**Plasmodium falciparum Parasite-infected erythrocyte surface protein (PF3D7_0501200)**

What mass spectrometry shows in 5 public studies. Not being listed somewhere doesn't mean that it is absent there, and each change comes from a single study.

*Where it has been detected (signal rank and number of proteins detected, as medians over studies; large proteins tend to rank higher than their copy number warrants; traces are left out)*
- cultured cells [rank 190 of 3500 (3 studies, 34 to 240)]
- asexual blood stage (Plasmodium falciparum with Homo sapiens) [rank 250 of 5900 (1 study)]
- gametocytes [rank 230 of 4300 (1 study)]
- cultured cells (Plasmodium falciparum with Homo sapiens) [rank 450 of 2500 (1 study)]